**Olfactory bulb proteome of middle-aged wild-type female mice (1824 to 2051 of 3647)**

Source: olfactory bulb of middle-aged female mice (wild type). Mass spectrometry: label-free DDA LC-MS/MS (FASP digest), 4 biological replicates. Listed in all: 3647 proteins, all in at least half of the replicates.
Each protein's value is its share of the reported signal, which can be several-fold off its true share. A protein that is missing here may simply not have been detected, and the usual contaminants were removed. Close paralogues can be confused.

1824. Wasf3 (Actin-binding protein WASF3) | 42 ppm
1825. Fam171b (Protein FAM171B) | 42 ppm
1826. Sirt5 (NAD-dependent protein deacylase sirtuin-5, mitochondrial) | 42 ppm
1827. Gnb5 (Guanine nucleotide-binding protein subunit beta-5) | 42 ppm
1828. Rpe (Ribulose-phosphate 3-epimerase) | 42 ppm
1829. Bid (BH3-interacting domain death agonist) | 42 ppm
1830. Jup (Junction plakoglobin) | 42 ppm
1831. Arhgap21 (Rho GTPase-activating protein 21) | 42 ppm
1832. Mark3 (MAP/microtubule affinity-regulating kinase 3) | 42 ppm
1833. Mrps5 (Small ribosomal subunit protein uS5m) | 42 ppm
1834. Eea1 (Early endosome antigen 1) | 42 ppm
1835. Vti1b (Vesicle transport through interaction with t-SNAREs homolog 1B) | 42 ppm
1836. Magi1 (Membrane-associated guanylate kinase, WW and PDZ domain-containing protein 1) | 42 ppm
1837. Tmem30a (Cell cycle control protein 50A) | 42 ppm
1838. Sephs1 (Selenide, water dikinase 1) | 42 ppm
1839. Agl (Glycogen debranching enzyme) | 42 ppm
1840. Mia3 (Transport and Golgi organization protein 1 homolog) | 42 ppm
1841. Aimp2 (Aminoacyl tRNA synthase complex-interacting multifunctional protein 2) | 42 ppm
1842. Ak2 (Adenylate kinase 2, mitochondrial) | 41 ppm
1843. Rab18 (Ras-related protein Rab-18) | 41 ppm
1844. Dnajc11 (DnaJ homolog subfamily C member 11) | 41 ppm
1845. Rps9 (Small ribosomal subunit protein uS4) | 41 ppm
1846. Lyn (Tyrosine-protein kinase Lyn) | 41 ppm
1847. Myo1d (Unconventional myosin-Id) | 41 ppm
1848. Vps26a (Vacuolar protein sorting-associated protein 26A) | 41 ppm
1849. Cops5 (COP9 signalosome complex subunit 5) | 41 ppm
1850. Reps1 (RalBP1-associated Eps domain-containing protein 1) | 41 ppm
1851. Mob4 (MOB-like protein phocein) | 41 ppm
1852. Znf326 (DBIRD complex subunit ZNF326) | 41 ppm
1853. Gfus (GDP-L-fucose synthase) | 41 ppm
1854. Shmt2 (Serine hydroxymethyltransferase, mitochondrial) | 41 ppm
1855. Rps3 (Small ribosomal subunit protein uS3) | 41 ppm
1856. Prmt5 (Protein arginine N-methyltransferase 5) | 40 ppm
1857. Hsd17b11 (Estradiol 17-beta-dehydrogenase 11) | 40 ppm
1858. Psd (PH and SEC7 domain-containing protein 1) | 40 ppm
1859. Q8BGK9 (Uncharacterized protein C3orf18 homolog) | 40 ppm
1860. Bpgm (Bisphosphoglycerate mutase) | 40 ppm
1861. Txndc17 (Thioredoxin domain-containing protein 17) | 40 ppm
1862. Rpn2 (Dolichyl-diphosphooligosaccharide--protein glycosyltransferase subunit 2) | 40 ppm
1863. Abce1 (ATP-binding cassette sub-family E member 1) | 40 ppm
1864. Trip12 (E3 ubiquitin-protein ligase TRIP12) | 40 ppm
1865. Ankfy1 (Rabankyrin-5) | 40 ppm
1866. Blvra (Biliverdin reductase A) | 40 ppm
1867. Homer1 (Homer protein homolog 1) | 40 ppm
1868. Psmd5 (26S proteasome non-ATPase regulatory subunit 5) | 40 ppm
1869. Gps1 (COP9 signalosome complex subunit 1) | 40 ppm
1870. Bckdha (2-oxoisovalerate dehydrogenase subunit alpha, mitochondrial) | 40 ppm
1871. Cracdl (Capping protein inhibiting regulator of actin like) | 40 ppm
1872. Arrb1 (Beta-arrestin-1) | 40 ppm
1873. Dock7 (Dedicator of cytokinesis protein 7) | 40 ppm
1874. Nisch (Nischarin) | 40 ppm
1875. Ablim2 (Actin-binding LIM protein 2) | 40 ppm
1876. Srsf10 (Serine/arginine-rich splicing factor 10) | 40 ppm
1877. Ppa2 (Inorganic pyrophosphatase 2, mitochondrial) | 40 ppm
1878. Efr3b (Protein EFR3 homolog B) | 40 ppm
1879. Acyp1 (Acylphosphatase-1) | 40 ppm
1880. Frrs1l (DOMON domain-containing protein FRRS1L) | 40 ppm
1881. Irgq (Immunity-related GTPase family Q protein) | 40 ppm
1882. Timm22 (Mitochondrial import inner membrane translocase subunit Tim22) | 40 ppm
1883. Dnal1 (Dynein axonemal light chain 1) | 39 ppm
1884. Camsap1 (Calmodulin-regulated spectrin-associated protein 1) | 39 ppm
1885. Snrpd3 (Small nuclear ribonucleoprotein Sm D3) | 39 ppm
1886. Aldh9a1 (4-trimethylaminobutyraldehyde dehydrogenase) | 39 ppm
1887. Vamp1 (Vesicle-associated membrane protein 1) | 39 ppm
1888. Gna11 (Guanine nucleotide-binding protein subunit alpha-11) | 39 ppm
1889. Rps25 (Small ribosomal subunit protein eS25) | 39 ppm
1890. Gclc (Glutamate--cysteine ligase catalytic subunit) | 39 ppm
1891. Crtac1 (Cartilage acidic protein 1) | 39 ppm
1892. Cyfip1 (Cytoplasmic FMR1-interacting protein 1) | 39 ppm
1893. Dlgap3 (Disks large-associated protein 3) | 39 ppm
1894. Htt (Huntingtin) | 39 ppm
1895. Esyt2 (Extended synaptotagmin-2) | 39 ppm
1896. Lrrc40 (Leucine-rich repeat-containing protein 40) | 39 ppm
1897. Impdh1 (Inosine-5'-monophosphate dehydrogenase 1) | 39 ppm
1898. Zc3h4 (Zinc finger CCCH domain-containing protein 4) | 39 ppm
1899. Hip1 (Huntingtin-interacting protein 1) | 39 ppm
1900. Atp1b3 (Sodium/potassium-transporting ATPase subunit beta-3) | 39 ppm
1901. Shisa7 (Protein shisa-7) | 39 ppm
1902. Vwa8 (von Willebrand factor A domain-containing protein 8) | 39 ppm
1903. Cryz (Quinone oxidoreductase) | 39 ppm
1904. Dnajb1 (DnaJ homolog subfamily B member 1) | 39 ppm
1905. Elob (Elongin-B) | 39 ppm
1906. Ttyh1 (Protein tweety homolog 1) | 39 ppm
1907. Ube2d2 (Ubiquitin-conjugating enzyme E2 D2) | 39 ppm
1908. Clstn1 (Calsyntenin-1) | 39 ppm
1909. Tjp2 (Tight junction protein 2) | 39 ppm
1910. Top1 (DNA topoisomerase 1) | 38 ppm
1911. Hdlbp (Vigilin) | 38 ppm
1912. Uap1l1 (UDP-N-acetylhexosamine pyrophosphorylase-like protein 1) | 38 ppm
1913. Rlbp1 (Retinaldehyde-binding protein 1) | 38 ppm
1914. Rbx1 (E3 ubiquitin-protein ligase RBX1) | 38 ppm
1915. Iglon5 (IgLON family member 5) | 38 ppm
1916. Ighg3 (Ig gamma-3 chain C region) | 38 ppm
1917. Rnmt (mRNA cap guanine-N(7) methyltransferase) | 38 ppm
1918. Kctd16 (BTB/POZ domain-containing protein KCTD16) | 38 ppm
1919. Mtx2 (Metaxin-2) | 38 ppm
1920. Gcdh (Glutaryl-CoA dehydrogenase, mitochondrial) | 38 ppm
1921. Ehd4 (EH domain-containing protein 4) | 38 ppm
1922. Elfn2 (Protein phosphatase 1 regulatory subunit 29) | 38 ppm
1923. Des (Desmin) | 38 ppm
1924. Hnrnpd (Heterogeneous nuclear ribonucleoprotein D0) | 38 ppm
1925. Nrbp2 (Nuclear receptor-binding protein 2) | 38 ppm
1926. Cdkn2aip (CDKN2A-interacting protein) | 38 ppm
1927. Eif3e (Eukaryotic translation initiation factor 3 subunit E) | 38 ppm
1928. Prph (Peripherin) | 38 ppm
1929. Cdh13 (Cadherin-13) | 38 ppm
1930. C1qb (Complement C1q subcomponent subunit B) | 38 ppm
1931. Fdxr (NADPH:adrenodoxin oxidoreductase, mitochondrial) | 38 ppm
1932. Fmn2 (Formin-2) | 38 ppm
1933. Eif3h (Eukaryotic translation initiation factor 3 subunit H) | 38 ppm
1934. Slc25a46 (Mitochondrial outer membrane protein SLC25A46) | 38 ppm
1935. Glyr1 (Cytokine-like nuclear factor N-PAC) | 38 ppm
1936. Fga (Fibrinogen alpha chain) | 38 ppm
1937. Nptxr (Neuronal pentraxin receptor) | 38 ppm
1938. Ptprd (Receptor-type tyrosine-protein phosphatase delta) | 38 ppm
1939. Dr1 (Protein Dr1) | 38 ppm
1940. Mdp1 (Magnesium-dependent phosphatase 1) | 38 ppm
1941. Flrt1 (Leucine-rich repeat transmembrane protein FLRT1) | 38 ppm
1942. Src (Proto-oncogene tyrosine-protein kinase Src) | 38 ppm
1943. Mta1 (Metastasis-associated protein MTA1) | 38 ppm
1944. Hmgb3 (High mobility group protein B3) | 38 ppm
1945. Akap5 (A-kinase anchor protein 5) | 38 ppm
1946. Hprt1 (Hypoxanthine-guanine phosphoribosyltransferase) | 38 ppm
1947. Ighg2b (Immunoglobulin heavy constant gamma 2B) | 38 ppm
1948. Tgm2 (Protein-glutamine gamma-glutamyltransferase 2) | 38 ppm
1949. Tbc1d24 (TBC1 domain family member 24) | 38 ppm
1950. Nol3 (Nucleolar protein 3) | 37 ppm
1951. Crocc (Rootletin) | 37 ppm
1952. Timm29 (Mitochondrial import inner membrane translocase subunit Tim29) | 37 ppm
1953. Rtp2 (Receptor-transporting protein 2) | 37 ppm
1954. Arhgef17 (Rho guanine nucleotide exchange factor 17) | 37 ppm
1955. Rala (Ras-related protein Ral-A) | 37 ppm
1956. Pmpca (Mitochondrial-processing peptidase subunit alpha) | 37 ppm
1957. Maged1 (Melanoma-associated antigen D1) | 37 ppm
1958. Luc7l2 (Putative RNA-binding protein Luc7-like 2) | 37 ppm
1959. Ralgapa1 (Ral GTPase-activating protein subunit alpha-1) | 37 ppm
1960. Mtmr1 (Phosphatidylinositol-3-phosphate phosphatase MTMR1) | 37 ppm
1961. Gde1 (Glycerophosphodiester phosphodiesterase 1) | 37 ppm
1962. Carhsp1 (Calcium-regulated heat stable protein 1) | 37 ppm
1963. Edc4 (Enhancer of mRNA-decapping protein 4) | 37 ppm
1964. Unc13a (Protein unc-13 homolog A) | 37 ppm
1965. Arhgap32 (Rho GTPase-activating protein 32) | 37 ppm
1966. Kcnb2 (Potassium voltage-gated channel subfamily B member 2) | 37 ppm
1967. Psmc1 (26S proteasome regulatory subunit 4) | 37 ppm
1968. Znf512 (Zinc finger protein 512) | 37 ppm
1969. Numbl (Numb-like protein) | 37 ppm
1970. Aldh18a1 (Delta-1-pyrroline-5-carboxylate synthase) | 37 ppm
1971. Tmx2 (Thioredoxin-related transmembrane protein 2) | 37 ppm
1972. Tpp1 (Tripeptidyl-peptidase 1) | 37 ppm
1973. Slc2a13 (Proton myo-inositol cotransporter) | 37 ppm
1974. Phactr2 (Phosphatase and actin regulator) | 37 ppm
1975. Pkn1 (Serine/threonine-protein kinase N1) | 37 ppm
1976. Aarsd1 (Alanyl-tRNA editing protein Aarsd1) | 37 ppm
1977. Mmut (Methylmalonyl-CoA mutase, mitochondrial) | 37 ppm
1978. Ctcf (Transcriptional repressor CTCF) | 37 ppm
1979. Agap1 (Arf-GAP with GTPase, ANK repeat and PH domain-containing protein 1) | 37 ppm
1980. Ptprn2 (Receptor-type tyrosine-protein phosphatase N2) | 37 ppm
1981. Pex5l (PEX5-related protein) | 37 ppm
1982. Gsto1 (Glutathione S-transferase omega-1) | 37 ppm
1983. Smarce1 (SWI/SNF-related matrix-associated actin-dependent regulator of chromatin subfamily E member 1) | 36 ppm
1984. Lima1 (LIM domain and actin-binding protein 1) | 36 ppm
1985. Mtfp1 (Mitochondrial fission process protein 1) | 36 ppm
1986. Dmd (Dystrophin) | 36 ppm
1987. Ppp1r12c (Protein phosphatase 1 regulatory subunit 12C) | 36 ppm
1988. Akt1s1 (Proline-rich AKT1 substrate 1) | 36 ppm
1989. Glrx3 (Glutaredoxin-3) | 36 ppm
1990. Tfrc (Transferrin receptor protein 1) | 36 ppm
1991. Mat2b (Methionine adenosyltransferase 2 subunit beta) | 36 ppm
1992. Sf3b5 (Splicing factor 3B subunit 5) | 36 ppm
1993. Nckipsd (NCK-interacting protein with SH3 domain) | 36 ppm
1994. Grip2 (Glutamate receptor interacting protein 2) | 36 ppm
1995. Prkaca (cAMP-dependent protein kinase catalytic subunit alpha) | 36 ppm
1996. Dnm1l (Dynamin-1-like protein) | 36 ppm
1997. Dbt (Lipoamide acyltransferase component of branched-chain alpha-keto acid dehydrogenase complex, mitochondrial) | 36 ppm
1998. Pafah1b1 (Platelet-activating factor acetylhydrolase IB subunit beta) | 36 ppm
1999. Rasal2 (RAS protein activator like 2) | 36 ppm
2000. Lmtk3 (Serine/threonine-protein kinase LMTK3) | 36 ppm
2001. Atp5a1 (ATP synthase subunit alpha) | 36 ppm
2002. Plcl2 (Inactive phospholipase C-like protein 2) | 36 ppm
2003. Cdc42bpa (Serine/threonine-protein kinase MRCK alpha) | 36 ppm
2004. Sphkap (A-kinase anchor protein SPHKAP) | 36 ppm
2005. Flii (Protein flightless-1 homolog) | 36 ppm
2006. Crbn (Protein cereblon) | 36 ppm
2007. Strn (Striatin) | 36 ppm
2008. Hmgn5 (High mobility group nucleosome-binding domain-containing protein 5) | 36 ppm
2009. Timm8b (Mitochondrial import inner membrane translocase subunit Tim8 B) | 36 ppm
2010. Grm5 (Metabotropic glutamate receptor 5) | 36 ppm
2011. Wdr54 (WD repeat-containing protein 54) | 36 ppm
2012. Eif3b (Eukaryotic translation initiation factor 3 subunit B) | 36 ppm
2013. Nudt2 (Bis(5'-nucleosyl)-tetraphosphatase [asymmetrical]) | 36 ppm
2014. Psmd8 (26S proteasome non-ATPase regulatory subunit 8) | 36 ppm
2015. Fsd1 (Fibronectin type III and SPRY domain-containing protein 1) | 36 ppm
2016. Cbx1 (Chromobox protein homolog 1) | 36 ppm
2017. Cdc5l (Cell division cycle 5-like protein) | 36 ppm
2018. Camkk1 (Calcium/calmodulin-dependent protein kinase kinase 1) | 36 ppm
2019. Vasp (Vasodilator-stimulated phosphoprotein) | 35 ppm
2020. Carmil2 (Capping protein, Arp2/3 and myosin-I linker protein 2) | 35 ppm
2021. Bub3 (Mitotic checkpoint protein BUB3) | 35 ppm
2022. Atp2b4 (Calcium-transporting ATPase) | 35 ppm
2023. Adgrb3 (Adhesion G protein-coupled receptor B3) | 35 ppm
2024. Igbp1 (Immunoglobulin-binding protein 1) | 35 ppm
2025. Ccdc43 (Coiled-coil domain-containing protein 43) | 35 ppm
2026. Dkc1 (H/ACA ribonucleoprotein complex subunit DKC1) | 35 ppm
2027. Tmub1 (Transmembrane and ubiquitin-like domain-containing protein 1) | 35 ppm
2028. Uggt1 (UDP-glucose:glycoprotein glucosyltransferase 1) | 35 ppm
2029. Arhgef18 (Rho guanine nucleotide exchange factor 18) | 35 ppm
2030. Elp3 (Elongator complex protein 3) | 35 ppm
2031. Pcdh10 (OL-protocadherin isoform) | 35 ppm
2032. Arhgap35 (Rho GTPase-activating protein 35) | 35 ppm
2033. Slc30a3 (Probable proton-coupled zinc antiporter SLC30A3) | 35 ppm
2034. Tecpr1 (Tectonin beta-propeller repeat-containing protein 1) | 35 ppm
2035. Stum (Protein stum homolog) | 35 ppm
2036. Clta (Clathrin light chain) | 35 ppm
2037. Timm10 (Mitochondrial import inner membrane translocase subunit Tim10) | 35 ppm
2038. Sart3 (Spliceosome associated factor 3, U4/U6 recycling protein) | 35 ppm
2039. QNG1 (Queuosine 5'-phosphate N-glycosylase/hydrolase) | 35 ppm
2040. Ctdp1 (RNA polymerase II subunit A C-terminal domain phosphatase) | 35 ppm
2041. Lysmd2 (LysM and putative peptidoglycan-binding domain-containing protein 2) | 35 ppm
2042. Snrk (SNF-related serine/threonine-protein kinase) | 35 ppm
2043. Lama2 (Laminin subunit alpha-2) | 35 ppm
2044. Pdpk1 (3-phosphoinositide-dependent protein kinase 1) | 35 ppm
2045. Rcc1 (Regulator of chromosome condensation) | 35 ppm
2046. Prickle2 (Prickle-like protein 2) | 35 ppm
2047. Bag5 (BAG family molecular chaperone regulator 5) | 34 ppm
2048. Wdr48 (WD repeat-containing protein 48) | 34 ppm
2049. Rptor (Regulatory-associated protein of mTOR) | 34 ppm
2050. Prxl2b (Prostamide/prostaglandin F synthase) | 34 ppm
2051. Faah (Fatty-acid amide hydrolase 1) | 34 ppm